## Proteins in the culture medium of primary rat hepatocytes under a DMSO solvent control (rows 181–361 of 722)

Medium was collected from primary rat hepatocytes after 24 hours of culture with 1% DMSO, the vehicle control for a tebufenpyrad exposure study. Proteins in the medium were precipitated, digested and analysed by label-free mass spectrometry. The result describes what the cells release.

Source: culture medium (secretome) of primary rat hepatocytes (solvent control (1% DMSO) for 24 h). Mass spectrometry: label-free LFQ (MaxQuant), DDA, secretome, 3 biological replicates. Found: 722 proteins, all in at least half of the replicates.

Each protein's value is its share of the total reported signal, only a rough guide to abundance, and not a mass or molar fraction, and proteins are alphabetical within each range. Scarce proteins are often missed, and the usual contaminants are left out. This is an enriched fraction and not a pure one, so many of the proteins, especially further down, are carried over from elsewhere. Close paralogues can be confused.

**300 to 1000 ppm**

| Symbol | Protein id | Protein | Usual location |
| --- | --- | --- | --- |
| A0A0G2JUD2 | A0A0G2JUD2 |  |  |
| Acaa2 | P13437 | 3-ketoacyl-CoA thiolase, mitochondrial | mitochondrion |
| Acat1 | P17764 | Acetyl-CoA acetyltransferase, mitochondrial | mitochondrion |
| Acat2 | Q5XI22 | Acetyl-CoA acetyltransferase, cytosolic | cytoplasm and cytosol |
| Acly | P16638 | ATP-citrate synthase | cytoplasm and cytosol |
| Aco1 | Q63270 | Cytoplasmic aconitate hydratase | cytoplasm and cytosol |
| Acox1 | P07872 | Peroxisomal acyl-coenzyme A oxidase 1 | peroxisome |
| Actn4 | Q9QXQ0 | Alpha-actinin-4 | nucleus and cytoplasm |
| Acy1a | Q6AYS7 | Aminoacylase-1A | cytoplasm |
| Afmid | M0RC77 | Kynurenine formamidase |  |
| Aifm1 | Q9JM53 | Apoptosis-inducing factor 1, mitochondrial | mitochondrion and cytoplasm |
| Akr7a2 | Q8CG45 | Aflatoxin B1 aldehyde reductase member 2 | mitochondrion and Golgi |
| Aldh1a1 | P51647 | Aldehyde dehydrogenase 1A1 | cytoplasm and cytosol |
| Aldh2 | P11884 | Aldehyde dehydrogenase, mitochondrial | mitochondrion |
| Aldh7a1 | Q64057 | Alpha-aminoadipic semialdehyde dehydrogenase | cytoplasm and cytosol |
| Aldh8a1 | D3ZXY4 | 2-aminomuconic semialdehyde dehydrogenase |  |
| Amacr | P70473 | Alpha-methylacyl-CoA racemase | peroxisome and mitochondrion |
| Amdhd1 | D4AAV1 | Probable imidazolonepropionase |  |
| Amy1a | E9PSQ1 | Alpha-amylase |  |
| Ang2 | Q5GAM5 | Angiogenin ribonuclease 2 |  |
| Apoa5 | Q9QUH3 | Apolipoprotein A-V | secreted and early endosome |
| Arhgdia | Q5XI73 | Rho GDP-dissociation inhibitor 1 | cytoplasm |
| Asl | P20673 | Argininosuccinate lyase |  |
| Aspdh | Q5I0J9 | Aspartate dehydrogenase domain-containing protein |  |
| Atp5f1b | P10719 | ATP synthase F(1) complex catalytic subunit beta, mitochondrial | mitochondrion |
| Azgp1 | Q63678 | Zinc-alpha-2-glycoprotein | secreted |
| Bhmt2 | Q68FT5 | S-methylmethionine--homocysteine S-methyltransferase BHMT2 |  |
| C1r | B5DEH7 | Complement C1r subcomponent |  |
| C4 | P08649 | Complement C4 | secreted and cell surface |
| C8b | P55314 | Complement component C8 beta chain | secreted and target cell membrane |
| C8g | D3ZPI8 | Complement C8 gamma chain |  |
| C9 | Q62930 | Complement component C9 | secreted and target cell membrane |
| Calr | P18418 | Calreticulin | endoplasmic reticulum and cytoplasm |
| Ces1f | Q64573 | Liver carboxylesterase 1F | lipid droplet and cytoplasm |
| Ces2a | Q8K3R0 | Pyrethroid hydrolase Ces2a | microsome |
| Ces2e | G3V7J5 | Pyrethroid hydrolase Ces2e | microsome |
| Cfh | G3V9R2 | Complement factor H |  |
| Cfhr1 | Q5I0M3 | Complement component factor h-like 1 |  |
| Cfi | Q9WUW3 | Complement factor I | secreted and extracellular space |
| Cfl1 | P45592 | Cofilin-1 | nucleus and cytoplasm |
| Cmbl | Q7TP52 | Carboxymethylenebutenolidase homolog | cytoplasm and cytosol |
| Cmpk1 | Q4KM73 | UMP-CMP kinase | nucleus and cytoplasm |
| Col1a1 | P02454 | Collagen alpha-1(I) chain | secreted and extracellular space |
| Col1a2 | P02466 | Collagen alpha-2(I) chain | secreted and extracellular space |
| Cp | P13635 | Ceruloplasmin | secreted |
| Cpb2 | Q9EQV9 | Carboxypeptidase B2 | secreted |
| Cpox | Q3B7D0 | Oxygen-dependent coproporphyrinogen-III oxidase, mitochondrial | mitochondrion |
| Cpq | Q6IRK9 | Carboxypeptidase Q | endoplasmic reticulum and Golgi |
| Csad | Q64611 | Cysteine sulfinic acid decarboxylase |  |
| Cst3 | P14841 | Cystatin-C | secreted |
| Ctsb | P00787 | Cathepsin B | lysosome and melanosome |
| Ctsc | P80067 | Dipeptidyl peptidase 1 | lysosome |
| Ddah1 | O08557 | N(G),N(G)-dimethylarginine dimethylaminohydrolase 1 |  |
| Dmgdh | Q63342 | Dimethylglycine dehydrogenase, mitochondrial | mitochondrion |
| Dpt | B2RZ77 | Dermatopontin |  |
| Dstn | Q7M0E3 | Destrin |  |
| Echs1 | P14604 | Enoyl-CoA hydratase, mitochondrial | mitochondrion |
| Eci1 | P23965 | Enoyl-CoA delta isomerase 1, mitochondrial | mitochondrion |
| Eef1b2 | A6IPG1 | Elongation factor 1-beta |  |
| Eef1g | Q68FR6 | Elongation factor 1-gamma |  |
| F12 | D3ZTE0 | Coagulation factor XII | secreted |
| F2 | P18292 | Prothrombin |  |
| Fabp5 | P55053 | Fatty acid-binding protein 5 | cytoplasm and nucleus |
| Fasn | P12785 | Fatty acid synthase | cytoplasm and melanosome |
| Fdps | P05369 | Farnesyl pyrophosphate synthase | cytoplasm |
| Fgb | P14480 | Fibrinogen beta chain | secreted |
| Fgg | P02680 | Fibrinogen gamma chain | secreted |
| Fh | P14408 | Fumarate hydratase, mitochondrial | mitochondrion and cytoplasm |
| Fkbp1a | Q62658 | Peptidyl-prolyl cis-trans isomerase FKBP1A | cytoplasm and cytosol |
| Ftcd | O88618 | Formimidoyltransferase-cyclodeaminase | cytoplasm and cytosol |
| Galm | Q66HG4 | Galactose mutarotase | cytoplasm |
| Gamt | P10868 | Guanidinoacetate N-methyltransferase |  |
| Gbe1 | A0A0G2JTB2 | 1,4-alpha-glucan branching enzyme |  |
| Gchfr | P70552 | GTP cyclohydrolase 1 feedback regulatory protein | nucleus and cytoplasm |
| Gcsh | Q5I0P2 | Glycine cleavage system H protein, mitochondrial | mitochondrion |
| Gdi2 | P50399 | Rab GDP dissociation inhibitor beta | cytoplasm and membrane |
| Ggct | D3ZPV8 | gamma-glutamylcyclotransferase |  |
| Glul | P09606 | Glutamine synthetase | cytoplasm and cytosol |
| Glyatl1 | B1H250 | Glycine N-acyltransferase-like protein |  |
| Got1 | P13221 | Aspartate aminotransferase, cytoplasmic | cytoplasm |
| Gpt | P25409 | Alanine aminotransferase 1 | cytoplasm |
| Grhpr | B0BN46 | Glyoxylate reductase/hydroxypyruvate reductase |  |
| Gsta2 | P04903 | Glutathione S-transferase alpha-2 | cytoplasm |
| Gstm7 | P08009 | Glutathione S-transferase Mu 7 | cytoplasm |
| Gsto1 | Q9Z339 | Glutathione S-transferase omega-1 | cytoplasm and cytosol |
| Gstz1 | P57113 | Maleylacetoacetate isomerase | cytoplasm |
| Hagh | O35952 | Hydroxyacylglutathione hydrolase, mitochondrial | mitochondrion and cytoplasm |
| Hmgb1 | P63159 | High mobility group protein B1 | nucleus and cytoplasm |
| Hnrnpa2b1 | A7VJC2 | Heterogeneous nuclear ribonucleoproteins A2/B1 | nucleus and cytoplasm |
| Hnrnpa3 | Q6URK4 | Heterogeneous nuclear ribonucleoprotein A3 | nucleus |
| Hnrnpab | Q9QX81 |  |  |
| Hnrnpk | P61980 | Heterogeneous nuclear ribonucleoprotein K | cytoplasm and nucleus |
| Hrg | Q99PS8 | Histidine-rich glycoprotein | secreted |
| Hsd17b10 | O70351 | 3-hydroxyacyl-CoA dehydrogenase type-2 | mitochondrion |
| Hsd17b4 | P97852 | Peroxisomal multifunctional enzyme type 2 | peroxisome |
| Hsp90aa1 | P82995 | Heat shock protein HSP 90-alpha | nucleus and cytoplasm |
| Hspd1 | P63039 | 60 kDa heat shock protein, mitochondrial | mitochondrion |
| Iah1 | Q711G3 | Isoamyl acetate-hydrolyzing esterase 1 homolog |  |
| Igfbp1 | P21743 | Insulin-like growth factor-binding protein 1 | secreted |
| Igfbp4 | P21744 | Insulin-like growth factor-binding protein 4 | secreted |
| Itih2 | D3ZFH5 | Inter-alpha-trypsin inhibitor heavy chain 2 |  |
| Katnal2 | F1M5A4 | Katanin p60 ATPase-containing subunit A-like 2 |  |
| Kng1 | P08934 | Kininogen-1 | secreted and extracellular space |
| Kyat3 | Q58FK9 | Kynurenine--oxoglutarate transaminase 3 |  |
| Lap3 | Q68FS4 | Cytosol aminopeptidase | cytoplasm |
| LOC298111 | F1M6Y6 |  |  |
| Lrrc59 | Q5RJR8 | Leucine-rich repeat-containing protein 59 | microsome membrane and endoplasmic reticulum |
| Macroh2a1 | Q02874 | Core histone macro-H2A.1 | nucleus and chromosome |
| Me1 | P13697 | NADP-dependent malic enzyme | cytoplasm |
| Mgst1 | P08011 | Microsomal glutathione S-transferase 1 | endoplasmic reticulum and mitochondrion |
| Msn | O35763 | Moesin | cell membrane and cytoplasm |
| Mtpn | P62775 | Myotrophin | cytoplasm and nucleus |
| Myl12b/Rlc-a | P18666 | Myosin regulatory light chain 12B |  |
| Myl6 | Q64119 | Myosin light polypeptide 6 |  |
| Ncl | P13383 | Nucleolin | nucleus and nucleolus |
| Ndrg2 | Q8VBU2 | Protein NDRG2 | cytoplasm and perinuclear region |
| Nherf1 | Q9JJ19 | Na(+)/H(+) exchange regulatory cofactor NHE-RF1 | cytoplasm and apical cell membrane |
| Nit1 | Q7TQ94 | Deaminated glutathione amidase | mitochondrion and cytoplasm |
| P4hb | P04785 | Protein disulfide-isomerase | endoplasmic reticulum and melanosome |
| P83121 | P83121 | Urinary protein 3 | secreted |
| Pdia3 | P11598 | Protein disulfide-isomerase A3 | endoplasmic reticulum and melanosome |
| Pgd | P85968 | 6-phosphogluconate dehydrogenase, decarboxylating | cytoplasm |
| Pgls | P85971 | 6-phosphogluconolactonase | cytoplasm |
| Pgm1 | P38652 | Phosphoglucomutase-1 | cytoplasm |
| Pklr | P12928 | Pyruvate kinase PKLR |  |
| Pon1 | P55159 | Serum paraoxonase/arylesterase 1 | secreted and extracellular space |
| Ppib | P24368 | Peptidyl-prolyl cis-trans isomerase B | endoplasmic reticulum and melanosome |
| Prdx2 | P35704 | Peroxiredoxin-2 | cytoplasm |
| Psap | P10960 | Prosaposin | lysosome and secreted |
| Psma2 | P17220 | Proteasome subunit alpha type-2 | cytoplasm and nucleus |
| Psma4 | P21670 | Proteasome subunit alpha type-4 | cytoplasm and nucleus |
| Psma5 | P34064 | Proteasome subunit alpha type-5 | cytoplasm and nucleus |
| Psma6 | P60901 | Proteasome subunit alpha type-6 | cytoplasm and nucleus |
| Psma7 | P48004 | Proteasome subunit alpha type-7 | cytoplasm and nucleus |
| Psmb1 | P18421 | Proteasome subunit beta type-1 | cytoplasm and nucleus |
| Psme1 | Q63797 | Proteasome activator complex subunit 1 |  |
| Ptgr1 | P97584 | Prostaglandin reductase 1 | cytoplasm |
| Q5U2Q3 | Q5U2Q3 | Ester hydrolase C11orf54 homolog | nucleus and cytoplasm |
| Qprt | Q5I0M2 | Nicotinate-nucleotide pyrophosphorylase [carboxylating] |  |
| Rarres2 | Q5BK77 | Retinoic acid receptor responder protein 2 |  |
| Rpl30 | P62890 | Large ribosomal subunit protein eL30 | cytoplasm |
| Rpl4 | P50878 | Large ribosomal subunit protein uL4 | cytoplasm |
| Rpl5 | P09895 | Large ribosomal subunit protein uL18 | cytoplasm and nucleus |
| Rpl6 | P21533 | Large ribosomal subunit protein eL6 | cytoplasm and cytosol |
| Rplp0 | P19945 | Large ribosomal subunit protein uL10 | nucleus and cytoplasm |
| Rplp2 | P02401 | Large ribosomal subunit protein P2 |  |
| Rps10 | P63326 | Small ribosomal subunit protein eS10 | cytoplasm and nucleus |
| Rps15 | P62845 | Small ribosomal subunit protein uS19 | cytoplasm |
| Rps19 | P17074 | Small ribosomal subunit protein eS19 | cytoplasm and nucleus |
| Rps20 | P60868 | Small ribosomal subunit protein uS10 | cytoplasm |
| Rps21 | P05765 | Small ribosomal subunit protein eS21 | cytoplasm and cytosol |
| Rps28 | P62859 | Small ribosomal subunit protein eS28 | cytoplasm and cytosol |
| Rps3a | P49242 | Small ribosomal subunit protein eS1 | cytoplasm and nucleus |
| Rps6 | P62755 | Small ribosomal subunit protein eS6 | cytoplasm and nucleus |
| Rps7 | P62083 | Small ribosomal subunit protein eS7 | cytoplasm and cytoskeleton |
| Rps8 | P62243 | Small ribosomal subunit protein eS8 | cytoplasm and membrane |
| Rpsa | P38983 | Small ribosomal subunit protein uS2 | cell membrane and cytoplasm |
| Rrbp1 | F1M853 | Ribosome-binding protein 1 |  |
| Sec14l2 | Q99MS0 | SEC14-like protein 2 | cytoplasm and nucleus |
| Serpina4 | Q5M8C3 | Serpin family A member 4 |  |
| Serpina6 | P31211 | Corticosteroid-binding globulin | secreted |
| Serpinf2 | F7FHF3 | Serpin family F member 2 |  |
| Shmt1 | Q6TXG7 | Serine hydroxymethyltransferase |  |
| Sod1 | P07632 | Superoxide dismutase [Cu-Zn] | cytoplasm and nucleus |
| Stard10 | A0A0G2KB11 | START domain-containing protein 10 |  |
| Sult1e1 | P52844 | Sulfotransferase 1E1 | cytoplasm and cytosol |
| Suox | Q07116 | Sulfite oxidase, mitochondrial | mitochondrion |
| Taldo1 | Q9EQS0 | Transaldolase | nucleus and cytoplasm |
| Tbca | Q6PEC1 | Tubulin-specific chaperone A | cytoplasm and cytoskeleton |
| Timm13 | P62076 | Mitochondrial import inner membrane translocase subunit Tim13 | mitochondrion |
| Timm8a | Q9WVA1 | Mitochondrial import inner membrane translocase subunit Tim8 A | mitochondrion |
| Tpm3 | Q63610 | Tropomyosin alpha-3 chain | cytoplasm and cytoskeleton |
| Ttpa | P41034 | Alpha-tocopherol transfer protein | cytoplasm |
| Tuba1c | Q6AYZ1 | Tubulin alpha-1C chain | cytoplasm and cytoskeleton |
| Tubb4b | Q6P9T8 | Tubulin beta-4B chain | cytoplasm and cytoskeleton |
| Txndc17 | B0K010 | Thioredoxin domain-containing protein 17 |  |
| Txnrd1 | O89049 | Thioredoxin reductase 1, cytoplasmic | cytoplasm |
| Ube2d3/Ube2d2 | P61078 | Ubiquitin-conjugating enzyme E2 D3 | cell membrane and endosome membrane |
| Uroc1 | D3ZIC2 | Urocanate hydratase |  |
| Vtn | Q7TQ11 | Aa1018 |  |
| Ywhag | P61983 | 14-3-3 protein gamma | cytoplasm and cytosol |